# Expansin-A10 (EXPA10), Arabidopsis thaliana

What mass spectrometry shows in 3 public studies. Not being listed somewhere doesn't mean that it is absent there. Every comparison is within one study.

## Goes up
Albugo candida Nc2 infection (10 days) vs uninfected [apoplastic fluid from leaves of Arabidopsis thaliana]: 3.2-fold (n=3)
cold acclimation vs non-acclimated [apoplastic cell wall-associated proteins extracted with CaCl2 from rosettes of Arabidopsis thaliana accession Col-0]: 1.5-fold (n=4)
150 mM NaCl for 2 days vs untreated, in Col-0 [seedlings of Arabidopsis thaliana Col-0]: quantified only in Col-0 salt (n=3)